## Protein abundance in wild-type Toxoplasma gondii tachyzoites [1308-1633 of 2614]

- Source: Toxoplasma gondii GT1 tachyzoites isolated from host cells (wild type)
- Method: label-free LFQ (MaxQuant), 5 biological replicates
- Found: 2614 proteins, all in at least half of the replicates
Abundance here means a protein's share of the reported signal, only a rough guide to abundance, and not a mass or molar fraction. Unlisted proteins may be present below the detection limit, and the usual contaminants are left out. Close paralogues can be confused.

| rank | gene | name | abundance (ppm) | detected in |
| --- | --- | --- | --- | --- |
| 1308 | TGGT1_319510 | Uncharacterized protein | 68 | 5/5 |
| 1309 | TGGT1_312990 | ATP-dependent RNA helicase | 68 | 5/5 |
| 1310 | TGGT1_267480 | tRNA (guanine(26)-N(2))-dimethyltransferase | 68 | 5/5 |
| 1311 | TGGT1_220600 | Transporter | 68 | 5/5 |
| 1312 | TGGT1_246940 | Uncharacterized protein | 68 | 4/5 |
| 1313 | TGGT1_211060 | Uncharacterized protein | 68 | 4/5 |
| 1314 | TGGT1_254480 | WD domain, G-beta repeat-containing protein | 68 | 5/5 |
| 1315 | TGGT1_262960 | Putative U1 snRNP-associated protein Usp106 | 68 | 5/5 |
| 1316 | TGGT1_244880 | DNA-directed RNA polymerase subunit | 68 | 5/5 |
| 1317 | TGGT1_255660 | EF hand domain-containing protein | 68 | 5/5 |
| 1318 | TGGT1_211410 | Translation initiation factor sui1 protein | 67 | 5/5 |
| 1319 | TGGT1_315740 | SAG-related sequence SRS54 | 67 | 5/5 |
| 1320 | TGGT1_213910 | Transmembrane protein | 67 | 5/5 |
| 1321 | TGGT1_224980 | Uncharacterized protein | 67 | 5/5 |
| 1322 | TGGT1_289620 | Dipeptidyl peptidase 1 | 67 | 5/5 |
| 1323 | TGGT1_275750 | Small nuclear ribonucleoprotein E | 66 | 4/5 |
| 1324 | TGGT1_206480 | Uncharacterized protein | 66 | 5/5 |
| 1325 | TGGT1_213670 | Formation of crista junctions protein 1 | 66 | 5/5 |
| 1326 | TGGT1_216510 | Putative thioredoxin | 66 | 5/5 |
| 1327 | TGGT1_301170 | SAG-related sequence SRS19D | 66 | 5/5 |
| 1328 | TGGT1_230690 | phosphatidate phosphatase | 66 | 5/5 |
| 1329 | TGGT1_218530 | Proteasome-interacting thioredoxin domain-containing protein | 66 | 5/5 |
| 1330 | TGGT1_300060 | Signal peptidase complex subunit 3 | 66 | 5/5 |
| 1331 | TGGT1_222300 | Transmembrane protein | 66 | 5/5 |
| 1332 | TGGT1_216180 | Transmembrane protein | 66 | 5/5 |
| 1333 | TGGT1_289210 | Prefoldin subunit protein | 66 | 5/5 |
| 1334 | TGGT1_240090 | non-specific serine/threonine protein kinase | 66 | 5/5 |
| 1335 | TGGT1_224090 | 3-hydroxyisobutyryl-CoA hydrolase | 66 | 5/5 |
| 1336 | TGGT1_288530 | NOL1/NOP2/sun family protein | 66 | 5/5 |
| 1337 | TGGT1_214180 | ENTH domain-containing protein | 65 | 5/5 |
| 1338 | TGGT1_222270 | Uncharacterized protein | 65 | 4/5 |
| 1339 | TGGT1_269710 | TFIIS N-terminal domain-containing protein | 65 | 5/5 |
| 1340 | TGGT1_257750 | Homocysteine s-methyltransferase domain-containing protein | 65 | 5/5 |
| 1341 | TGGT1_240500 | PITH domain-containing protein | 65 | 5/5 |
| 1342 | TGGT1_216080 | Apical complex lysine methyltransferase | 65 | 5/5 |
| 1343 | TGGT1_240690 | S-adenosylmethionine synthase | 65 | 4/5 |
| 1344 | TGGT1_283550 | Uncharacterized protein | 65 | 5/5 |
| 1345 | TGGT1_278850 | Palmitoyltransferase | 65 | 5/5 |
| 1346 | TGGT1_222000 | Brix domain-containing protein | 65 | 4/5 |
| 1347 | TGGT1_286230 | Uncharacterized protein | 65 | 5/5 |
| 1348 | TGGT1_244100 | SnoRNA binding domain-containing protein | 65 | 5/5 |
| 1349 | TGGT1_208440 | Microprotein domain-containing protein | 65 | 5/5 |
| 1350 | TGGT1_214250 | Transmembrane protein | 65 | 5/5 |
| 1351 | TGGT1_262150 | Kelch repeat and K+ channel tetramerisation domain containing protein | 64 | 5/5 |
| 1352 | TGGT1_265840 | Uncharacterized protein | 64 | 5/5 |
| 1353 | TGGT1_288400 | LETM1 family protein | 63 | 5/5 |
| 1354 | TGGT1_288910 | DUF866 domain-containing protein | 63 | 5/5 |
| 1355 | TGGT1_255340 | Tetratricopeptide repeat-containing protein | 63 | 5/5 |
| 1356 | TGGT1_225320 | Transmembrane protein | 63 | 5/5 |
| 1357 | TGGT1_315690 | DnaJ domain-containing protein | 63 | 5/5 |
| 1358 | TGGT1_221660 | RNA helicase | 62 | 5/5 |
| 1359 | TGGT1_313430 | Nucleoporin FG repeat region protein | 62 | 5/5 |
| 1360 | TGGT1_224260 | PHD-finger domain-containing protein | 62 | 5/5 |
| 1361 | TGGT1_228770 | Uncharacterized protein | 62 | 5/5 |
| 1362 | TGGT1_280550 | Coatomer subunit zeta | 62 | 5/5 |
| 1363 | TGGT1_312622 | DUF803 domain-containing protein | 62 | 5/5 |
| 1364 | TGGT1_255320 | Ribosome assembly factor mrt4 | 62 | 5/5 |
| 1365 | TGGT1_320490 | N-acyl-phosphatidylethanolamine-hydrolyzing phospholipase D family protein | 62 | 5/5 |
| 1366 | TGGT1_207830 | MORN repeat-containing protein | 62 | 5/5 |
| 1367 | TGGT1_235420 | Uncharacterized protein | 62 | 5/5 |
| 1368 | TGGT1_285230 | PRP38 family protein | 61 | 5/5 |
| 1369 | TGGT1_209960 | 1,4-alpha-glucan branching enzyme | 61 | 5/5 |
| 1370 | TGGT1_307570 | Glycerol-3-phosphate dehydrogenase [NAD(+)] | 61 | 5/5 |
| 1371 | TGGT1_267710 | CPSF A subunit region protein | 61 | 4/5 |
| 1372 | TGGT1_301390 | Ribosome biogenesis protein BOP1 homolog | 61 | 5/5 |
| 1373 | TGGT1_225990 | Acyl transferase domain-containing protein | 61 | 5/5 |
| 1374 | TGGT1_209850 | RNA recognition motif-containing protein | 61 | 5/5 |
| 1375 | TGGT1_254650 | Zinc finger protein | 60 | 5/5 |
| 1376 | TGGT1_284050 | DEAD/DEAH box helicase domain-containing protein | 60 | 5/5 |
| 1377 | TGGT1_218300 | Zinc finger (CCCH type) motif-containing protein | 60 | 5/5 |
| 1378 | TGGT1_205040 | PGAP1 family protein | 60 | 5/5 |
| 1379 | TGGT1_220930 | Choline transporter-like protein | 60 | 5/5 |
| 1380 | TGGT1_298970 | LSM3, U6 small nuclear RNA associated isoform 2 family protein | 60 | 5/5 |
| 1381 | TGGT1_213940 | CHCH domain-containing protein | 60 | 4/5 |
| 1382 | TGGT1_233890 | Uncharacterized protein | 60 | 5/5 |
| 1383 | TGGT1_211460 | Uncharacterized protein | 60 | 5/5 |
| 1384 | TGGT1_209140 | Anti-silencing protein, ASF1 family protein | 60 | 4/5 |
| 1385 | TGGT1_220090 | DIX domain-containing protein | 60 | 5/5 |
| 1386 | TGGT1_225200 | Trichohyalin | 59 | 5/5 |
| 1387 | TGGT1_305010 | Putative pre-mRNA branch site protein p14 | 59 | 5/5 |
| 1388 | TGGT1_204060 | SNARE domain-containing protein | 59 | 5/5 |
| 1389 | TGGT1_312280 | RNA helicase | 59 | 5/5 |
| 1390 | TGGT1_233720 | DNA-directed RNA polymerases I, II, and III subunit RPABC3 | 59 | 5/5 |
| 1391 | TGGT1_299060 | Sodium/hydrogen exchanger NHE2 | 59 | 4/5 |
| 1392 | TGGT1_262400 | Lipase | 58 | 5/5 |
| 1393 | TGGT1_305040 | HEAT repeat-containing protein | 58 | 5/5 |
| 1394 | TGGT1_271935 | Uncharacterized protein | 58 | 5/5 |
| 1395 | TGGT1_219720 | Putative Ras-related protein Rab-5C | 57 | 5/5 |
| 1396 | TGGT1_320110 | DNA sliding clamp PCNA | 57 | 5/5 |
| 1397 | TGGT1_232520 | Ribosome production factor 2 homolog | 57 | 5/5 |
| 1398 | TGGT1_228150 | Uncharacterized protein | 57 | 5/5 |
| 1399 | TGGT1_202460 | Diacylglycerol kinase | 57 | 5/5 |
| 1400 | TGGT1_207720 | Nrap protein | 57 | 5/5 |
| 1401 | TGGT1_315210 | Putative rhoptry protein | 57 | 5/5 |
| 1402 | TGGT1_202950 | Exportin-1/Importin-beta-like domain-containing protein | 57 | 5/5 |
| 1403 | TGGT1_201140 | Uncharacterized protein | 57 | 5/5 |
| 1404 | TGGT1_315250 | Putative GAMM1 protein | 57 | 5/5 |
| 1405 | TGGT1_213520 | Peptidase M20D, amidohydrolase | 57 | 5/5 |
| 1406 | TGGT1_321560 | Zinc knuckle domain-containing protein | 57 | 5/5 |
| 1407 | TGGT1_293810 | Carboxyvinyl-carboxyphosphonate phosphorylmutase | 57 | 5/5 |
| 1408 | TGGT1_309950 | NLE (NUC135) domain-containing protein | 57 | 5/5 |
| 1409 | TGGT1_290260 | Thioredoxin family Trp26 protein | 57 | 4/5 |
| 1410 | TGGT1_318730 | Glycosyl transferase | 57 | 5/5 |
| 1411 | TGGT1_252490 | Vacuolar protein sorting-associated protein 29 | 57 | 5/5 |
| 1412 | TGGT1_215740 | Putative notchless | 57 | 5/5 |
| 1413 | TGGT1_219210 | Ankyrin repeat-containing protein | 57 | 5/5 |
| 1414 | TGGT1_310430B | Hsp90 domain-containing protein | 56 | 5/5 |
| 1415 | TGGT1_272640 | Putative eukaryotic initiation factor-2B, epsilon subunit | 56 | 5/5 |
| 1416 | TGGT1_261000 | MutS domain V domain-containing protein | 56 | 5/5 |
| 1417 | TGGT1_310960 | Putative vacuolar atp synthase subunit f | 56 | 5/5 |
| 1418 | TGGT1_305270 | Transmembrane protein | 56 | 5/5 |
| 1419 | TGGT1_240810 | Transporter | 56 | 5/5 |
| 1420 | TGGT1_270560 | Peptidyl-prolyl cis-trans isomerase | 56 | 5/5 |
| 1421 | TGGT1_246982 | ALG11 mannosyltransferase N-terminal domain-containing protein | 56 | 5/5 |
| 1422 | TGGT1_213770 | Putative Superkiller viralicidic activity 2 family 2 | 56 | 5/5 |
| 1423 | TGGT1_265180 | Uncharacterized protein | 56 | 5/5 |
| 1424 | TGGT1_247670 | ribulose-phosphate 3-epimerase | 56 | 5/5 |
| 1425 | TGGT1_255350 | Putative ATPase | 56 | 5/5 |
| 1426 | TGGT1_294770 | Armadillo/beta-catenin family repeat-containing protein | 56 | 5/5 |
| 1427 | TGGT1_283830 | inorganic diphosphatase | 55 | 5/5 |
| 1428 | TGGT1_310850 | MYND finger domain-containing protein | 55 | 5/5 |
| 1429 | TGGT1_227800 | EF hand domain-containing protein | 55 | 5/5 |
| 1430 | TGGT1_313580 | Cytochrome b5 family heme/steroid binding domain-containing protein | 55 | 4/5 |
| 1431 | TGGT1_223020 | coproporphyrinogen oxidase | 55 | 5/5 |
| 1432 | TGGT1_297530 | DNA-directed RNA polymerase subunit beta | 55 | 5/5 |
| 1433 | TGGT1_209985 | cAMP-dependent protein kinase | 55 | 5/5 |
| 1434 | TGGT1_236130 | Signal recognition particle (SRP9) domain-containing protein | 55 | 5/5 |
| 1435 | TGGT1_293860 | CS domain-containing protein | 55 | 5/5 |
| 1436 | TGGT1_309200 | Zinc finger (CCCH type) motif-containing protein | 55 | 5/5 |
| 1437 | TGGT1_221490 | Cell cycle regulator protein | 55 | 5/5 |
| 1438 | TGGT1_313310 | DnaJ domain-containing protein | 54 | 5/5 |
| 1439 | TGGT1_261450 | RING-type E3 ubiquitin transferase | 54 | 5/5 |
| 1440 | TGGT1_237000 | Putative polyphosphoinositide binding protein | 54 | 4/5 |
| 1441 | TGGT1_305800 | 6-pyruvoyltetrahydropterin synthase | 54 | 5/5 |
| 1442 | TGGT1_294250 | WD domain, G-beta repeat-containing protein | 54 | 5/5 |
| 1443 | TGGT1_247000 | Tetratricopeptide repeat-containing protein | 54 | 5/5 |
| 1444 | TGGT1_316255 | Uncharacterized protein | 54 | 5/5 |
| 1445 | TGGT1_260670 | Putative centrin | 54 | 5/5 |
| 1446 | TGGT1_305460 | Methionine aminopeptidase 2 | 54 | 5/5 |
| 1447 | TGGT1_287270 | Transmembrane protein | 54 | 5/5 |
| 1448 | TGGT1_288460 | Exportin-5 C-terminal domain-containing protein | 54 | 5/5 |
| 1449 | TGGT1_226068 | DnaJ domain-containing protein | 54 | 5/5 |
| 1450 | TGGT1_313780 | Uncharacterized protein | 54 | 5/5 |
| 1451 | TGGT1_315140 | WD domain, G-beta repeat-containing protein | 54 | 5/5 |
| 1452 | TGGT1_258826 | Thioredoxin domain-containing protein | 53 | 5/5 |
| 1453 | TGGT1_217010 | GYF domain-containing protein | 53 | 5/5 |
| 1454 | TGGT1_209108 | Uncharacterized protein | 53 | 5/5 |
| 1455 | TGGT1_266620 | Thioredoxin domain-containing protein | 53 | 5/5 |
| 1456 | TGGT1_202300 | Inosine triphosphate pyrophosphatase | 53 | 5/5 |
| 1457 | TGGT1_281630 | hydroxyacylglutathione hydrolase | 53 | 5/5 |
| 1458 | TGGT1_260010 | Acetyltransferase, GNAT family protein | 53 | 5/5 |
| 1459 | TGGT1_215560 | Histone arginine methyltransferase PRMT5 | 53 | 4/5 |
| 1460 | TGGT1_269010 | AP2 domain transcription factor AP2VIII-7 | 53 | 5/5 |
| 1461 | TGGT1_226430 | Reticulon-like protein | 53 | 5/5 |
| 1462 | TGGT1_215610 | Uncharacterized protein | 53 | 4/5 |
| 1463 | TGGT1_218610 | RNA cytidine acetyltransferase | 52 | 5/5 |
| 1464 | TGGT1_267600 | FHA domain-containing protein | 52 | 5/5 |
| 1465 | TGGT1_297140 | U6 snRNA-associated Sm-like protein LSm2 | 52 | 4/5 |
| 1466 | TGGT1_222970 | Inositol-1-monophosphatase | 52 | 5/5 |
| 1467 | TGGT1_310900 | AP2 domain transcription factor AP2XI-2 | 52 | 5/5 |
| 1468 | TGGT1_411470 | Putative transmembrane protein | 52 | 4/5 |
| 1469 | TGGT1_232800 | Uncharacterized protein | 52 | 5/5 |
| 1470 | TGGT1_245610 | Uncharacterized protein | 52 | 5/5 |
| 1471 | TGGT1_232720 | Putative Lsm12 | 52 | 5/5 |
| 1472 | TGGT1_208500 | Protein phosphatase 2C domain-containing protein | 52 | 5/5 |
| 1473 | TGGT1_219790A | Pre-mRNA processing factor PRP3 | 52 | 5/5 |
| 1474 | TGGT1_203380 | DnaJ domain-containing protein | 52 | 5/5 |
| 1475 | TGGT1_280700 | Arginine decarboxylase | 52 | 5/5 |
| 1476 | TGGT1_250750 | tRNA (Uracil-5-)-methyltransferase | 52 | 5/5 |
| 1477 | TGGT1_202760 | Uncharacterized protein | 51 | 5/5 |
| 1478 | TGGT1_256840 | Uncharacterized protein | 51 | 5/5 |
| 1479 | TGGT1_201880 | Ubiquinol-cytochrome C family reductase UQCRX/QCR9-like protein | 51 | 5/5 |
| 1480 | TGGT1_286730 | SRP19 protein | 51 | 5/5 |
| 1481 | TGGT1_291820 | RNA helicase (UPF2 interacting domain) protein | 51 | 5/5 |
| 1482 | TGGT1_222900 | phosphoserine phosphatase | 51 | 5/5 |
| 1483 | TGGT1_263990 | Uncharacterized protein | 51 | 5/5 |
| 1484 | TGGT1_251620 | Flap endonuclease 1 | 51 | 5/5 |
| 1485 | TGGT1_226320 | KHDC4/BBP-like KH-domain type I domain-containing protein | 51 | 5/5 |
| 1486 | TGGT1_212220 | C3H1-type domain-containing protein | 51 | 5/5 |
| 1487 | TGGT1_233020 | Not1 N-terminal domain, CCR4-Not complex component protein | 51 | 5/5 |
| 1488 | TGGT1_321400 | Signal peptidase complex subunit 1 | 51 | 5/5 |
| 1489 | TGGT1_267800 | Dynamin-related protein DRPA | 51 | 5/5 |
| 1490 | TGGT1_254000 | Uncharacterized protein | 51 | 5/5 |
| 1491 | TGGT1_248500 | Nucleoporin Nup54 alpha-helical domain-containing protein | 50 | 5/5 |
| 1492 | TGGT1_233260 | Putative GTP-binding protein | 50 | 5/5 |
| 1493 | TGGT1_249480 | Tetratricopeptide repeat-containing protein | 50 | 5/5 |
| 1494 | TGGT1_294610 | Putative histone lysine methyltransferase, SET | 50 | 4/5 |
| 1495 | TGGT1_290300 | Phosphatidylethanolamine-binding protein | 50 | 5/5 |
| 1496 | TGGT1_254510 | Ankyrin repeat-containing protein | 49 | 5/5 |
| 1497 | TGGT1_285950 | RNA methyltransferase | 49 | 5/5 |
| 1498 | TGGT1_242020 | mannosyl-oligosaccharide glucosidase | 49 | 4/5 |
| 1499 | TGGT1_313190 | Rab18/RabC-family small GTPase | 49 | 5/5 |
| 1500 | TGGT1_240220 | Uncharacterized protein | 49 | 5/5 |
| 1501 | TGGT1_313070 | Transmembrane protein | 49 | 5/5 |
| 1502 | TGGT1_231350 | glutamine--fructose-6-phosphate transaminase (isomerizing) | 49 | 5/5 |
| 1503 | TGGT1_202620 | Transmembrane protein | 49 | 5/5 |
| 1504 | TGGT1_208730 | Putative microneme protein | 49 | 3/5 |
| 1505 | TGGT1_203810 | Kelch repeat-containing protein | 49 | 5/5 |
| 1506 | TGGT1_224720 | SPOC domain-containing protein | 48 | 5/5 |
| 1507 | TGGT1_232150 | Uncharacterized protein | 48 | 5/5 |
| 1508 | TGGT1_243600 | Acetyltransferase, GNAT family protein | 48 | 5/5 |
| 1509 | TGGT1_201130 | Rhoptry kinase family protein ROP33 | 48 | 5/5 |
| 1510 | TGGT1_276890 | Uncharacterized protein | 48 | 5/5 |
| 1511 | TGGT1_220260 | RecQ-mediated genome instability protein 1 | 48 | 5/5 |
| 1512 | TGGT1_280750 | Enhancer of rudimentary homolog | 48 | 5/5 |
| 1513 | TGGT1_223110 | Glycolipid transfer protein GLTP | 48 | 5/5 |
| 1514 | TGGT1_270770 | PWI domain-containing protein | 48 | 5/5 |
| 1515 | TGGT1_233400 | Adenylate kinase isoenzyme 6 homolog | 48 | 5/5 |
| 1516 | TGGT1_244020 | Activator of hsp90 atpase 1 family protein | 48 | 5/5 |
| 1517 | TGGT1_270530 | Ubiquitin fusion degradation protein UFD1CY | 48 | 5/5 |
| 1518 | TGGT1_309370 | Adaptin n terminal region domain-containing protein | 48 | 5/5 |
| 1519 | TGGT1_214880 | Uncharacterized protein | 48 | 5/5 |
| 1520 | TGGT1_312260 | WD domain, G-beta repeat-containing protein | 48 | 5/5 |
| 1521 | TGGT1_300380 | Putative endoplasmic reticulum oxidoreductin | 48 | 5/5 |
| 1522 | TGGT1_320630 | Phosphotransferase enzyme family protein | 48 | 5/5 |
| 1523 | TGGT1_261480 | Phosphatidyl serine synthase | 48 | 5/5 |
| 1524 | TGGT1_287480 | Uncharacterized protein | 47 | 5/5 |
| 1525 | TGGT1_288840 | Transmembrane protein | 47 | 5/5 |
| 1526 | TGGT1_306210 | RNA polymerase II accessory factor CDC73 | 47 | 5/5 |
| 1527 | TGGT1_258458 | Uncharacterized protein | 47 | 5/5 |
| 1528 | TGGT1_228300 | CCDC25 protein | 47 | 5/5 |
| 1529 | TGGT1_268810 | Casein kinase II subunit beta | 47 | 4/5 |
| 1530 | TGGT1_219190 | Nuclear movement protein domain containing protein | 47 | 5/5 |
| 1531 | TGGT1_248120 | RSC6/BAF60A-like with A SWIB domain, related protein | 47 | 5/5 |
| 1532 | TGGT1_237015 | Transmembrane protein | 47 | 5/5 |
| 1533 | TGGT1_234280 | AMP deaminase | 47 | 5/5 |
| 1534 | TGGT1_267390 | DNA-directed RNA polymerase I RPAC1 | 47 | 5/5 |
| 1535 | TGGT1_265020 | Putative arabinogalactan protein | 47 | 5/5 |
| 1536 | TGGT1_235620 | deoxyhypusine synthase | 46 | 5/5 |
| 1537 | TGGT1_316180 | FF domain protein | 46 | 4/5 |
| 1538 | TGGT1_232380 | WD domain, G-beta repeat-containing protein | 46 | 5/5 |
| 1539 | TGGT1_313400 | DnaJ domain-containing protein | 46 | 5/5 |
| 1540 | TGGT1_289310 | Cullin family protein | 46 | 5/5 |
| 1541 | TGGT1_220900 | Uncharacterized protein | 46 | 5/5 |
| 1542 | TGGT1_264860 | E3 ubiquitin-protein ligase listerin | 46 | 5/5 |
| 1543 | TGGT1_306220 | WW domain protein | 46 | 5/5 |
| 1544 | TGGT1_221480 | Transmembrane protein | 46 | 5/5 |
| 1545 | TGGT1_312230 | DNA topoisomerase 2 | 46 | 5/5 |
| 1546 | TGGT1_213830 | Ubiquitin-fold modifier-conjugating enzyme 1 | 46 | 5/5 |
| 1547 | TGGT1_213730 | Lanthionine synthetase C family protein | 46 | 4/5 |
| 1548 | TGGT1_287980 | FHA domain-containing protein | 46 | 5/5 |
| 1549 | TGGT1_311680 | FUN14 family protein | 46 | 5/5 |
| 1550 | TGGT1_293390 | Holocytochrome c-type synthase | 46 | 5/5 |
| 1551 | TGGT1_203490 | GNL3L/Grn1 GTPase | 46 | 5/5 |
| 1552 | TGGT1_321530 | Cathepsin CPL | 45 | 5/5 |
| 1553 | TGGT1_209870 | HAD hydrolase, family IIA protein | 45 | 5/5 |
| 1554 | TGGT1_223840 | ATP citrate synthase | 45 | 5/5 |
| 1555 | TGGT1_356400 | cAMP-dependent protein kinase | 45 | 5/5 |
| 1556 | TGGT1_252390 | Transmembrane protein | 45 | 5/5 |
| 1557 | TGGT1_267580 | Cyclin2 related protein | 45 | 5/5 |
| 1558 | TGGT1_245640 | Uncharacterized protein | 45 | 5/5 |
| 1559 | TGGT1_264430 | Uncharacterized protein | 45 | 5/5 |
| 1560 | TGGT1_308040 | ZPR1 zinc finger domain-containing protein | 45 | 5/5 |
| 1561 | TGGT1_268580 | Erythrocyte membrane pfemp3, related protein | 45 | 5/5 |
| 1562 | TGGT1_294630 | PH domain-containing protein | 45 | 5/5 |
| 1563 | TGGT1_318460 | P-type ATPase A domain-containing protein | 45 | 5/5 |
| 1564 | TGGT1_310630 | CDK5 regulatory subunit-associated protein 3 | 45 | 5/5 |
| 1565 | TGGT1_209860 | SRP40, C-terminal domain-containing protein | 44 | 5/5 |
| 1566 | TGGT1_241240 | Transmembrane protein | 44 | 5/5 |
| 1567 | TGGT1_247530 | Uncharacterized protein | 44 | 5/5 |
| 1568 | TGGT1_259200B | Na+/H+ exchanger NHE1 | 44 | 5/5 |
| 1569 | TGGT1_246740 | Dynamitin | 44 | 5/5 |
| 1570 | TGGT1_208850 | SAG-related sequence SRS11 | 44 | 4/5 |
| 1571 | TGGT1_202840 | FHA domain-containing protein | 44 | 5/5 |
| 1572 | TGGT1_269960 | 14-3-3 superfamily protein | 44 | 5/5 |
| 1573 | TGGT1_266630 | Uncharacterized protein | 44 | 5/5 |
| 1574 | TGGT1_267100 | Protein phosphatase 2C domain-containing protein | 44 | 5/5 |
| 1575 | TGGT1_242570 | Uncharacterized protein | 44 | 5/5 |
| 1576 | TGGT1_237880 | Uncharacterized protein | 44 | 5/5 |
| 1577 | TGGT1_320010 | Uncharacterized protein | 44 | 5/5 |
| 1578 | TGGT1_272030A | Kelch repeat-containing protein | 44 | 5/5 |
| 1579 | TGGT1_262070 | KRR1 small subunit processome component | 44 | 5/5 |
| 1580 | TGGT1_249870 | C2 domain-containing protein | 43 | 5/5 |
| 1581 | TGGT1_320030 | Uncharacterized protein | 43 | 5/5 |
| 1582 | TGGT1_321440 | SWI2/SNF2 ISWI-like SANT | 43 | 5/5 |
| 1583 | TGGT1_247600 | Dynein light intermediate chain | 43 | 5/5 |
| 1584 | TGGT1_209190 | ABC transporter transmembrane region domain-containing protein | 43 | 5/5 |
| 1585 | TGGT1_223668 | LYAR-type C2HC zinc finger protein | 43 | 5/5 |
| 1586 | TGGT1_207690 | Programmed cell death 5 protein | 43 | 5/5 |
| 1587 | TGGT1_270540 | Trm112p family domain-containing protein | 43 | 5/5 |
| 1588 | TGGT1_225860 | Uncharacterized protein | 43 | 5/5 |
| 1589 | TGGT1_224130 | RL domain-containing protein | 43 | 3/5 |
| 1590 | TGGT1_256090 | Glycerophosphodiester phosphodiesterase family protein | 43 | 5/5 |
| 1591 | TGGT1_211630 | Uncharacterized protein | 43 | 4/5 |
| 1592 | TGGT1_294980 | Transmembrane protein | 43 | 5/5 |
| 1593 | TGGT1_294560 | non-specific serine/threonine protein kinase | 42 | 5/5 |
| 1594 | TGGT1_258130 | Rab1 protein | 42 | 4/5 |
| 1595 | TGGT1_267590 | Transmembrane protein | 42 | 4/5 |
| 1596 | TGGT1_213000 | Putative replication factor C, subunit 5 | 42 | 5/5 |
| 1597 | TGGT1_285250 | Uncharacterized protein | 42 | 5/5 |
| 1598 | TGGT1_220250 | Nucleotide-sensitive chloride conductance regulator (ICln) protein | 42 | 4/5 |
| 1599 | TGGT1_237560 | Iron-sulfur cluster protein ISCU | 42 | 4/5 |
| 1600 | TGGT1_244290 | Adapter-related protein | 42 | 5/5 |
| 1601 | TGGT1_212090 | Uncharacterized protein | 42 | 5/5 |
| 1602 | TGGT1_208540 | DEAD/DEAH box helicase domain-containing protein | 42 | 5/5 |
| 1603 | TGGT1_293730 | DHHC zinc finger domain-containing protein | 41 | 5/5 |
| 1604 | TGGT1_218590 | Protein phosphatase 2C domain-containing protein | 41 | 5/5 |
| 1605 | TGGT1_288740 | asparaginase | 41 | 5/5 |
| 1606 | TGGT1_292950 | Uncharacterized protein | 41 | 5/5 |
| 1607 | TGGT1_236110 | Putative autophagy-related protein 3 atg3 | 41 | 5/5 |
| 1608 | TGGT1_297130 | Uncharacterized protein | 41 | 5/5 |
| 1609 | TGGT1_218720 | non-specific serine/threonine protein kinase | 41 | 5/5 |
| 1610 | TGGT1_212960B | Pre-mRNA-splicing regulator WTAP | 41 | 5/5 |
| 1611 | TGGT1_281580 | Putative PP2C | 41 | 5/5 |
| 1612 | TGGT1_203870 | RAB43, member RAS oncogene family protein | 41 | 5/5 |
| 1613 | TGGT1_248670 | H(+)-exporting diphosphatase | 41 | 5/5 |
| 1614 | TGGT1_237520 | SANT domain-containing protein | 41 | 5/5 |
| 1615 | TGGT1_260320 | Noc2p family protein | 41 | 4/5 |
| 1616 | TGGT1_278960 | Transmembrane protein | 40 | 5/5 |
| 1617 | TGGT1_214750 | RAP domain-containing protein | 40 | 5/5 |
| 1618 | TGGT1_262100 | Tetratricopeptide repeat-containing protein | 40 | 5/5 |
| 1619 | TGGT1_217430 | Protease inhibitor PI1 | 40 | 5/5 |
| 1620 | TGGT1_225470 | peptide-methionine (S)-S-oxide reductase | 40 | 5/5 |
| 1621 | TGGT1_320300 | Putative SWI2/SNF2 Brahma | 40 | 5/5 |
| 1622 | TGGT1_221230 | Tyrosine specific protein phosphatases domain-containing protein | 40 | 5/5 |
| 1623 | TGGT1_318260 | Transcription initiation factor TFIID subunit TAF5 | 40 | 5/5 |
| 1624 | TGGT1_217480 | Uncharacterized protein | 40 | 5/5 |
| 1625 | TGGT1_229470 | Btz domain-containing protein | 40 | 5/5 |
| 1626 | TGGT1_247410 | Transmembrane protein | 40 | 5/5 |
| 1627 | TGGT1_306380 | U1 zinc finger protein | 40 | 4/5 |
| 1628 | TGGT1_253470 | Alveolin domain containing intermediate filament IMC13 | 40 | 4/5 |
| 1629 | TGGT1_265260 | Uncharacterized protein | 39 | 5/5 |
| 1630 | TGGT1_229750 | Fms-interacting protein | 39 | 5/5 |
| 1631 | TGGT1_222660 | Leucine rich repeat-containing protein | 39 | 5/5 |
| 1632 | TGGT1_295630 | Transmembrane protein | 39 | 4/5 |
| 1633 | TGGT1_314500 | subtilisin | 39 | 5/5 |